Title: Arabidopsis thaliana CTPS3 (CTP synthase)

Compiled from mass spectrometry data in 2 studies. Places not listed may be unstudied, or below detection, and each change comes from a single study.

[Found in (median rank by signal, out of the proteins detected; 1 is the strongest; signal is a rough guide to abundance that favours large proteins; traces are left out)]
mature pollen	no. 2500 of 3700 (1 study)

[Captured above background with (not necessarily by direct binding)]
anti-GFP pull-downs from leaves of adult Arabidopsis thaliana plants inoculated with Pseudomonas syringae pv. tomato DC3000 hrcC-; YFP-RH3 pull-down vs untransformed control, Pst DC3000 hrcC- inoculated: quantified only in RH3 hrcC- (n=3)
anti-GFP pull-downs from leaves of adult Arabidopsis thaliana plants inoculated with Pseudomonas syringae pv. tomato DC3000 (HopZ1a); YFP-RH3 pull-down vs untransformed control, Pst DC3000 (HopZ1a) inoculated: quantified only in RH3 HopZ1a (n=3)